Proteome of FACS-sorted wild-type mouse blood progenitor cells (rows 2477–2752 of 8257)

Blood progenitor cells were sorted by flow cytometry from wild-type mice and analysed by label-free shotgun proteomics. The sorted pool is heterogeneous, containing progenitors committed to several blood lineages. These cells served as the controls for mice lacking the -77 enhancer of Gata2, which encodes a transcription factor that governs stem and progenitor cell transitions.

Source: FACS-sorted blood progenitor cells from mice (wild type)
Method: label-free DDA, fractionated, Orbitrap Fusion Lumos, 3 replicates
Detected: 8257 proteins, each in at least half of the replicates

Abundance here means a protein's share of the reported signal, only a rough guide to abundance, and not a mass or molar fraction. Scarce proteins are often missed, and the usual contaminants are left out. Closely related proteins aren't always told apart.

Rank,Gene,Protein id,Protein,Amount (ppm)
2477,Ints11,Q9CWS4,Integrator complex subunit 11,51
2478,Rasa3,Q60790,Ras GTPase-activating protein 3,51
2479,Tns3,Q5SSZ5,Tensin-3,51
2480,Bud23,Q9CY21,18S rRNA (guanine-N(7))-methyltransferase,51
2481,RtcA,Q9D7H3,RNA 3'-terminal phosphate cyclase,51
2482,Map2k4,P47809,Dual specificity mitogen-activated protein kinase kinase 4,51
2483,Cmas,Q99KK2,N-acylneuraminate cytidylyltransferase,51
2484,Ccdc6,D3YZP9,Coiled-coil domain-containing protein 6,51
2485,Nmd3,Q99L48,60S ribosomal export protein NMD3,51
2486,Nelfa,Q8BG30,Negative elongation factor A,51
2487,Exosc6,Q8BTW3,Exosome complex component MTR3,51
2488,Runx1,Q03347,Runt-related transcription factor 1,51
2489,Galk2,Q68FH4,N-acetylgalactosamine kinase,51
2490,Mrpl46,Q9EQI8,Large ribosomal subunit protein mL46,51
2491,Cdc27,A2A6Q5,Cell division cycle protein 27 homolog,51
2492,Cip2a,Q8BWY9,Protein CIP2A,51
2493,Ankrd52,Q8BTI7,Serine/threonine-protein phosphatase 6 regulatory ankyrin repeat subunit C,51
2494,Tbl1xr1,Q8BHJ5,F-box-like/WD repeat-containing protein TBL1XR1,51
2495,Kntc1,Q8C3Y4,Kinetochore-associated protein 1,51
2496,Rcn2,Q8BP92,Reticulocalbin-2,51
2497,Plcg1,Q62077,"1-phosphatidylinositol 4,5-bisphosphate phosphodiesterase gamma-1",51
2498,Emd,O08579,Emerin,51
2499,Cetn2,Q9R1K9,Centrin-2,51
2500,Mrpl15,Q9CPR5,Large ribosomal subunit protein uL15m,51
2501,Rad51d,O55230,DNA repair protein RAD51 homolog 4,51
2502,Ndufs8,Q8K3J1,"NADH dehydrogenase [ubiquinone] iron-sulfur protein 8, mitochondrial",51
2503,Aldh4a1,Q8CHT0,"Delta-1-pyrroline-5-carboxylate dehydrogenase, mitochondrial",51
2504,Exosc9,Q9JHI7,Exosome complex component RRP45,51
2505,Bcl2l13,P59017,Bcl-2-like protein 13,51
2506,Chek1,O35280,Serine/threonine-protein kinase Chk1,51
2507,Taco1,Q8K0Z7,Translational activator of cytochrome c oxidase 1,50
2508,Commd9,Q8K2Q0,COMM domain-containing protein 9,50
2509,Pccb,Q99MN9,"Propionyl-CoA carboxylase beta chain, mitochondrial",50
2510,Anks1a,P59672,Ankyrin repeat and SAM domain-containing protein 1A,50
2511,Cntrl,A2AL36,Centriolin,50
2512,Thoc3,Q8VE80,THO complex subunit 3,50
2513,Anapc4,Q91W96,Anaphase-promoting complex subunit 4,50
2514,Chmp1b2,Q9CQD4,Charged multivesicular body protein 1B2,50
2515,Nob1,Q8BW10,RNA-binding protein NOB1,50
2516,Mkln1,O89050,Muskelin,50
2517,Tsg101,Q61187,Tumor susceptibility gene 101 protein,50
2518,Iws1,Q8C1D8,Protein IWS1 homolog,50
2519,Dcaf7,P61963,DDB1- and CUL4-associated factor 7,50
2520,Polr2i,P60898,DNA-directed RNA polymerase II subunit RPB9,50
2521,Pex19,Q8VCI5,Peroxisomal biogenesis factor 19,50
2522,Hbs1l,Q69ZS7,HBS1-like protein,50
2523,Thada,A8C756,tRNA (32-2'-O)-methyltransferase regulator THADA,50
2524,Ndufb7,Q9CR61,NADH dehydrogenase [ubiquinone] 1 beta subcomplex subunit 7,50
2525,Tmed7,E9Q7G1,Transmembrane emp24 domain-containing protein 7,50
2526,Myo1c,Q9WTI7,Unconventional myosin-Ic,50
2527,Atp2b1,G5E829,Plasma membrane calcium-transporting ATPase 1,50
2528,Psmg2,Q9EST4,Proteasome assembly chaperone 2,50
2529,Bub1b,Q9Z1S0,Mitotic checkpoint serine/threonine-protein kinase BUB1 beta,50
2530,Nipsnap1,O55125,Protein NipSnap homolog 1,50
2531,Tcirg1,Q9JL12,V-type proton ATPase subunit a,50
2532,Bax,Q07813,Apoptosis regulator BAX,50
2533,Ppp1r9b,Q6R891,Neurabin-2,50
2534,Mrpl11,Q9CQF0,Large ribosomal subunit protein uL11m,50
2535,Chm,Q9QXG2,Rab proteins geranylgeranyltransferase component A 1,50
2536,Grsf1,Q8C5Q4,G-rich sequence factor 1,50
2537,Enoph1,Q8BGB7,Enolase-phosphatase E1,49
2538,Obi1,Q8K2Y0,ORC ubiquitin ligase 1,49
2539,Tubb2b,Q9CWF2,Tubulin beta-2B chain,49
2540,Incenp,Q9WU62,Inner centromere protein,49
2541,Creg1,O88668,Protein CREG1,49
2542,Ctsc,P97821,Dipeptidyl peptidase 1,49
2543,Appl1,Q8K3H0,DCC-interacting protein 13-alpha,49
2544,Adi1,Q99JT9,Acireductone dioxygenase,49
2545,Fut8,Q9WTS2,"Alpha-(1,6)-fucosyltransferase",49
2546,Mettl16,Q9CQG2,RNA N(6)-adenosine-methyltransferase METTL16,49
2547,Usp8,Q80U87,Ubiquitin carboxyl-terminal hydrolase 8,49
2548,Hbz,P06467,Hemoglobin subunit zeta,49
2549,Chlsn,Q9CXL3,Cholesin,49
2550,Galns,Q571E4,N-acetylgalactosamine-6-sulfatase,49
2551,Ppip5k2,Q6ZQB6,Inositol hexakisphosphate and diphosphoinositol-pentakisphosphate kinase 2,49
2552,Ripor1,Q68FE6,Rho family-interacting cell polarization regulator 1,49
2553,Chchd4,Q8VEA4,Mitochondrial intermembrane space import and assembly protein 40,49
2554,Pdlim5,Q8CI51,PDZ and LIM domain protein 5,49
2555,Mnat1,P51949,CDK-activating kinase assembly factor MAT1,49
2556,Ddx10,Q80Y44,Probable ATP-dependent RNA helicase DDX10,49
2557,Npat,Q8BMA5,Protein NPAT,49
2558,Ncoa3,O09000,Nuclear receptor coactivator 3,49
2559,Gsdmd,Q9D8T2,Gasdermin-D,49
2560,Gdi1,P50396,Rab GDP dissociation inhibitor alpha,49
2561,Ccdc50,Q810U5,Coiled-coil domain-containing protein 50,49
2562,Alas1,Q8VC19,"5-aminolevulinate synthase, non-specific, mitochondrial",49
2563,Prkag1,O54950,5'-AMP-activated protein kinase subunit gamma-1,49
2564,Zc3hc1,Q80YV2,Zinc finger C3HC-type protein 1,49
2565,Gid8,Q9D7M1,Glucose-induced degradation protein 8 homolog,49
2566,Pole3,Q9JKP7,DNA polymerase epsilon subunit 3,49
2567,Mga,A2AWL7,MAX gene-associated protein,49
2568,Ddx52,Q8K301,Probable ATP-dependent RNA helicase DDX52,49
2569,Pom121,Q8K3Z9,Nuclear envelope pore membrane protein POM 121,49
2570,Mrps23,Q8VE22,Small ribosomal subunit protein mS23,49
2571,Serf2/Serf1,P84102,Small EDRK-rich factor 2,49
2572,Tfam,P40630,"Transcription factor A, mitochondrial",49
2573,Krr1,Q8BGA5,KRR1 small subunit processome component homolog,48
2574,Arhgap18,Q8K0Q5,Rho GTPase-activating protein 18,48
2575,Dcp1a,Q91YD3,mRNA-decapping enzyme 1A,48
2576,Pip4k2b,Q80XI4,Phosphatidylinositol 5-phosphate 4-kinase type-2 beta,48
2577,Eny2,Q9JIX0,Transcription and mRNA export factor ENY2,48
2578,Vwa8,Q8CC88,von Willebrand factor A domain-containing protein 8,48
2579,Paox,Q8C0L6,Peroxisomal N(1)-acetyl-spermine/spermidine oxidase,48
2580,Cdk9,Q99J95,Cyclin-dependent kinase 9,48
2581,Mia2,H3BKH2,MIA SH3 domain ER export factor 2,48
2582,Gorasp2,Q99JX3,Golgi reassembly-stacking protein 2,48
2583,Utp25,Q8BTT6,U3 small nucleolar RNA-associated protein 25 homolog,48
2584,Plpbp,Q9Z2Y8,Pyridoxal phosphate homeostasis protein,48
2585,Rab44,Q8CB87,Ras-related protein Rab-44,48
2586,Bag5,Q8CI32,BAG family molecular chaperone regulator 5,48
2587,Dcaf1,Q80TR8,DDB1- and CUL4-associated factor 1,48
2588,Dbr1,Q923B1,Lariat debranching enzyme,48
2589,Srsf4,Q8VE97,Serine/arginine-rich splicing factor 4,48
2590,Mideas,E9Q2I4,Mitotic deacetylase associated SANT domain protein,48
2591,Golm1,Q91XA2,Golgi membrane protein 1,48
2592,Agl,F8VPN4,Glycogen debranching enzyme,48
2593,Snx18,Q91ZR2,Sorting nexin-18,48
2594,Ralgapa2,A3KGS3,Ral GTPase-activating protein subunit alpha-2,48
2595,Myo5a,Q99104,Unconventional myosin-Va,48
2596,Slc25a10,Q9QZD8,Mitochondrial dicarboxylate carrier,48
2597,Tmem263,Q9DAM7,Transmembrane protein 263,48
2598,Ptpn12,P35831,Tyrosine-protein phosphatase non-receptor type 12,48
2599,Mrps5,Q99N87,Small ribosomal subunit protein uS5m,48
2600,Htt,P42859,Huntingtin,48
2601,Blm,O88700,RecQ-like DNA helicase BLM,48
2602,Mrpl18,Q9CQL5,Large ribosomal subunit protein uL18m,48
2603,Rai1,Q61818,Retinoic acid-induced protein 1,48
2604,Acsf2,Q8VCW8,"Medium-chain acyl-CoA ligase ACSF2, mitochondrial",47
2605,Pdcd6,P12815,Programmed cell death protein 6,47
2606,Stag1,Q9D3E6,Cohesin subunit SA-1,47
2607,Crip1,P63254,Cysteine-rich protein 1,47
2608,Wdr76,A6PWY4,WD repeat-containing protein 76,47
2609,Cog7,Q3UM29,Conserved oligomeric Golgi complex subunit 7,47
2610,Mccc1,Q99MR8,"Methylcrotonoyl-CoA carboxylase subunit alpha, mitochondrial",47
2611,Adpgk,Q8VDL4,ADP-dependent glucokinase,47
2612,Dpm1,O70152,Dolichol-phosphate mannosyltransferase subunit 1,47
2613,Nelfcd,Q922L6,Negative elongation factor D,47
2614,Tbc1d5,Q80XQ2,TBC1 domain family member 5,47
2615,Pclaf,Q9CQX4,PCNA-associated factor,47
2616,Poldip2,Q91VA6,Polymerase delta-interacting protein 2,47
2617,Ndufs7,Q9DC70,"NADH dehydrogenase [ubiquinone] iron-sulfur protein 7, mitochondrial",47
2618,Mecr,Q9DCS3,"Enoyl-[acyl-carrier-protein] reductase, mitochondrial",47
2619,Ppic,P30412,Peptidyl-prolyl cis-trans isomerase C,47
2620,Tgs1,Q923W1,Trimethylguanosine synthase,47
2621,Dtx3l,Q3UIR3,E3 ubiquitin-protein ligase DTX3L,47
2622,Chd7,A2AJK6,Chromodomain-helicase-DNA-binding protein 7,47
2623,Tex10,Q3URQ0,Testis-expressed protein 10,47
2624,Ppp3r1,Q63810,Calcineurin subunit B type 1,47
2625,Ppp4r1,Q8K2V1,Serine/threonine-protein phosphatase 4 regulatory subunit 1,47
2626,Dctn4,Q8CBY8,Dynactin subunit 4,47
2627,Utp11,Q9CZJ1,Probable U3 small nucleolar RNA-associated protein 11,47
2628,Sqstm1,Q64337,Sequestosome-1,47
2629,Rpf1,Q7TND5,Ribosome production factor 1,47
2630,Ncor2,Q9WU42,Nuclear receptor corepressor 2,46
2631,Gk,Q64516,Glycerol kinase,46
2632,Nsa2,Q9CR47,Ribosome biogenesis protein NSA2 homolog,46
2633,Aldh7a1,Q9DBF1,Alpha-aminoadipic semialdehyde dehydrogenase,46
2634,Tbk1,Q9WUN2,Serine/threonine-protein kinase TBK1,46
2635,Nkrf,Q8BY02,NF-kappa-B-repressing factor,46
2636,Swi5,Q8K3D3,DNA repair protein SWI5 homolog,46
2637,Uqcr10,Q8R1I1,Cytochrome b-c1 complex subunit 9,46
2638,Dennd4c,A6H8H2,DENN domain-containing protein 4C,46
2639,Ddx3y,Q62095,ATP-dependent RNA helicase DDX3Y,46
2640,1810009A15Rik,Q9D937,Uncharacterized protein C11orf98 homolog,46
2641,Ythdc1,E9Q5K9,YTH domain-containing protein 1,46
2642,Kif20a,P97329,Kinesin-like protein KIF20A,46
2643,Wipf1,Q8K1I7,WAS/WASL-interacting protein family member 1,46
2644,Arl3,Q9WUL7,ADP-ribosylation factor-like protein 3,46
2645,Arfgap1,Q9EPJ9,ADP-ribosylation factor GTPase-activating protein 1,46
2646,Ndufa11,Q9D8B4,NADH dehydrogenase [ubiquinone] 1 alpha subcomplex subunit 11,46
2647,Tbc1d9b,Q5SVR0,TBC1 domain family member 9B,46
2648,Mtx2,O88441,Metaxin-2,46
2649,Chdh,Q8BJ64,"Choline dehydrogenase, mitochondrial",46
2650,Parg,O88622,Poly(ADP-ribose) glycohydrolase,46
2651,Dlg1,Q811D0,Disks large homolog 1,46
2652,Setd1b,Q8CFT2,Histone-lysine N-methyltransferase SETD1B,46
2653,Xrcc6,P23475,X-ray repair cross-complementing protein 6,46
2654,Rbl1,Q64701,Retinoblastoma-like protein 1,46
2655,Mcm3ap,Q9WUU9,Germinal-center associated nuclear protein,46
2656,Rcl1,Q9JJT0,RNA 3'-terminal phosphate cyclase-like protein,45
2657,Rcn1,Q05186,Reticulocalbin-1,45
2658,Ankrd10,Q99LW0,Ankyrin repeat domain-containing protein 10,45
2659,Wac,Q924H7,WW domain-containing adapter protein with coiled-coil,45
2660,Satb1,Q60611,DNA-binding protein SATB1,45
2661,Adissp,Q9D1K7,Adipose-secreted signaling protein,45
2662,Nfs1,Q9Z1J3,Cysteine desulfurase,45
2663,Tut4,B2RX14,Terminal uridylyltransferase 4,45
2664,Kyat3,Q71RI9,Kynurenine--oxoglutarate transaminase 3,45
2665,Sting1,Q3TBT3,Stimulator of interferon genes protein,45
2666,Knl1,Q66JQ7,Outer kinetochore KNL1 complex subunit KNL1,45
2667,Ppfia1,B2RXW8,Ppfia1 protein,45
2668,Dnaaf10,Q8BGF3,Dynein axonemal assembly factor 10,45
2669,Tmem165,P52875,Putative divalent cation/proton antiporter TMEM165,45
2670,Nbas,E9Q411,Neuroblastoma amplified sequence,45
2671,Ube2g1,P62254,Ubiquitin-conjugating enzyme E2 G1,45
2672,Pole2,O54956,DNA polymerase epsilon subunit 2,45
2673,Pak1,O88643,Serine/threonine-protein kinase PAK 1,45
2674,Aldh6a1,Q9EQ20,"Methylmalonate-semialdehyde/malonate-semialdehyde dehydrogenase [acylating], mitochondrial",45
2675,Isg20l2,Q3U1G5,Interferon-stimulated 20 kDa exonuclease-like 2,45
2676,Setdb1,O88974,Histone-lysine N-methyltransferase SETDB1,45
2677,Supv3l1,Q80YD1,"ATP-dependent RNA helicase SUPV3L1, mitochondrial",45
2678,Aak1,Q3UHJ0,AP2-associated protein kinase 1,45
2679,Zcchc3,Q8BPK2,Zinc finger CCHC domain-containing protein 3,45
2680,Mettl3,Q8C3P7,N(6)-adenosine-methyltransferase catalytic subunit METTL3,45
2681,Vps54,Q5SPW0,Vacuolar protein sorting-associated protein 54,45
2682,Pum2,Q80U58,Pumilio homolog 2,45
2683,Naa40,Q8VE10,N-alpha-acetyltransferase 40,45
2684,Flot1,O08917,Flotillin-1,45
2685,Chtop,Q9CY57,Chromatin target of PRMT1 protein,45
2686,Srek1,Q8BZX4,Splicing regulatory glutamine/lysine-rich protein 1,45
2687,Fam111a,Q9D2L9,Serine protease FAM111A,45
2688,Pcyt2,Q922E4,Ethanolamine-phosphate cytidylyltransferase,45
2689,Adgrg1,Q8K209,Adhesion G-protein coupled receptor G1,45
2690,E2f8,Q58FA4,Transcription factor E2F8,44
2691,Cep55,Q8BT07,Centrosomal protein of 55 kDa,44
2692,Cog5,Q8C0L8,Conserved oligomeric Golgi complex subunit 5,44
2693,Ddx31,Q6NZQ2,ATP-dependent DNA helicase DDX31,44
2694,Tia1,P52912,Cytotoxic granule associated RNA binding protein TIA1,44
2695,Nmi,O35309,N-myc-interactor,44
2696,Znf280d,Q68FE8,Zinc finger protein 280D,44
2697,Stap1,Q9JM90,Signal-transducing adaptor protein 1,44
2698,Nes,Q6P5H2,Nestin,44
2699,Vamp7,P70280,Vesicle-associated membrane protein 7,44
2700,Bin1,O08539,Myc box-dependent-interacting protein 1,44
2701,Prex1,Q69ZK0,"Phosphatidylinositol 3,4,5-trisphosphate-dependent Rac exchanger 1 protein",44
2702,Kmt2c,Q8BRH4,Histone-lysine N-methyltransferase 2C,44
2703,Tubgcp2,Q921G8,Gamma-tubulin complex component 2,44
2704,Ica1,P97411,Islet cell autoantigen 1,44
2705,Vps39,Q8R5L3,Vam6/Vps39-like protein,44
2706,Ube2e3,P52483,Ubiquitin-conjugating enzyme E2 E3,44
2707,Ftl1,P29391,Ferritin light chain 1,44
2708,Rad51ap1,A0A0R4J1H1,RAD51 associated protein 1,44
2709,Heatr5b,Q8C547,HEAT repeat-containing protein 5B,44
2710,Mrpl19,Q9D338,Large ribosomal subunit protein bL19m,44
2711,Mtx1,P47802,Metaxin-1,44
2712,Csnk1d,Q9DC28,Casein kinase I isoform delta,44
2713,Clptm1,Q8VBZ3,Putative lipid scramblase CLPTM1,44
2714,Pgam5,Q8BX10,"Serine/threonine-protein phosphatase PGAM5, mitochondrial",44
2715,Arfip1,G5E8V9,Arfaptin-1,44
2716,Aurkb,O70126,Aurora kinase B,44
2717,Rap1b,Q99JI6,Ras-related protein Rap-1b,44
2718,Znf830,Q8R1N0,Zinc finger protein 830,44
2719,Selenof,Q9ERR7,Selenoprotein F,44
2720,Ykt6,Q9CQW1,Synaptobrevin homolog YKT6,44
2721,Ssna1,Q9JJ94,Microtubule nucleation factor SSNA1,44
2722,Prrc2b,F8WHT3,Proline-rich coiled-coil 2B,44
2723,Cdca2,Q14B71,Cell division cycle-associated protein 2,44
2724,Tdrd3,Q91W18,Tudor domain-containing protein 3,43
2725,Rabggta,Q9JHK4,Geranylgeranyl transferase type-2 subunit alpha,43
2726,Vps28,Q9D1C8,Vacuolar protein sorting-associated protein 28 homolog,43
2727,Mrrf,Q9D6S7,"Ribosome-recycling factor, mitochondrial",43
2728,Nudt3,Q9JI46,Diphosphoinositol polyphosphate phosphohydrolase 1,43
2729,Nt5c3a,Q9D020,Cytosolic 5'-nucleotidase 3A,43
2730,Hexa,Q3TXV7,Beta-hexosaminidase,43
2731,Eif4enif1,Q9EST3,Eukaryotic translation initiation factor 4E transporter,43
2732,Ngdn,Q9DB96,Neuroguidin,43
2733,Pfdn4,E9Q6U4,Prefoldin subunit 4,43
2734,Tom1,O88746,Target of Myb1 membrane trafficking protein,43
2735,Trim32,Q8CH72,E3 ubiquitin-protein ligase TRIM32,43
2736,Actr10,Q9QZB7,Actin-related protein 10,43
2737,Chchd6,Q91VN4,MICOS complex subunit Mic25,43
2738,Ttc1,Q91Z38,Tetratricopeptide repeat protein 1,43
2739,Emc2,Q9CRD2,ER membrane protein complex subunit 2,43
2740,Ube2v2,Q9D2M8,Ubiquitin-conjugating enzyme E2 variant 2,43
2741,Spag9,Q58A65,C-Jun-amino-terminal kinase-interacting protein 4,43
2742,Vps35l,Q8BWQ6,VPS35 endosomal protein-sorting factor-like,43
2743,Znf622,Q91VY9,Cytoplasmic 60S subunit biogenesis factor ZNF622,43
2744,Abcd1,P48410,ATP-binding cassette sub-family D member 1,43
2745,Acsl4,Q9QUJ7,Long-chain-fatty-acid--CoA ligase 4,43
2746,Slc25a12,Q8BH59,"Electrogenic aspartate/glutamate antiporter SLC25A12, mitochondrial",43
2747,Slx9,P58468,Ribosome biogenesis protein SLX9 homolog,43
2748,Cwc27,Q3TKY6,Spliceosome-associated protein CWC27 homolog,43
2749,Lhcgr,P30730,Lutropin-choriogonadotropic hormone receptor,43
2750,Tkfc,Q8VC30,Triokinase/FMN cyclase,43
2751,Cog3,Q8CI04,Conserved oligomeric Golgi complex subunit 3,43
2752,Arid1b,E9Q4N7,AT-rich interactive domain-containing protein 1B,43